**Macaca mulatta PGD 6-phosphogluconate dehydrogenase, decarboxylating**

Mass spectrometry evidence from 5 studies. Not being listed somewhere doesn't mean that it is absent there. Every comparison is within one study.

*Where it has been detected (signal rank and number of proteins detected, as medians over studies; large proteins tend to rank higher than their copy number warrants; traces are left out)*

• seminal plasma | rank 160 of 1600 (1 study)
• cecum | rank 420 of 6500 (1 study)
• thyroid gland | rank 380 of 5000 (1 study)
• duodenum | rank 430 of 5900 (1 study)
• ileocecum | rank 430 of 5300 (1 study)
• spleen | rank 490 of 6400 (1 study)
• fallopian tube | rank 510 of 6400 (1 study)
• pituitary gland | rank 560 of 7200 (1 study)
• stomach | rank 550 of 6600 (1 study)
• thymus | rank 580 of 6800 (1 study)
• kidney | rank 630 of 5900 (1 study)
• lung | rank 680 of 6200 (1 study)
• facial skin | rank 540 of 3400 (1 study)
• adrenal gland | rank 800 of 7100 (1 study)
• hypothalamus | rank 770 of 6100 (1 study)
• ovary | rank 680 of 4400 (1 study)
• skin of back | rank 760 of 5300 (1 study)
• uterus | rank 770 of 4800 (1 study)
• liver | rank 850 of 4900 (1 study)
• carotid artery | rank 970 of 4500 (1 study)
• hippocampus | rank 1100 of 5800 (1 study)
• aortic arch | rank 1100 of 4800 (1 study)
• superior temporal gyrus | rank 1200 of 6000 (1 study)
• frontal pole | rank 1300 of 6000 (1 study)
• femoral vein | rank 1000 of 3300 (1 study)
• supramarginal gyrus | rank 1400 of 6200 (1 study)
• pancreas | rank 1300 of 5300 (1 study)
• femoral artery | rank 1100 of 3500 (1 study)
• entorhinal cortex | rank 720 of 1300 (1 study)
• primary visual cortex | rank 760 of 1200 (1 study)
• heart | rank 1700 of 3300 (1 study)

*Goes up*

• gestation day 110 vs day 85, in albumin-depleted amniotic fluid from pregnant rhesus macaques: 1.8-fold (n=7)
• gestation day 135 vs day 85, in albumin-depleted amniotic fluid from pregnant rhesus macaques: 1.5-fold (n=7)

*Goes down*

• water-insoluble vs water-soluble fraction, young, in lens nucleus of female rhesus macaques: 4.2-fold (n=4)
• water-insoluble vs water-soluble fraction, old, in lens nucleus of female rhesus macaques: 2.4-fold (n=4)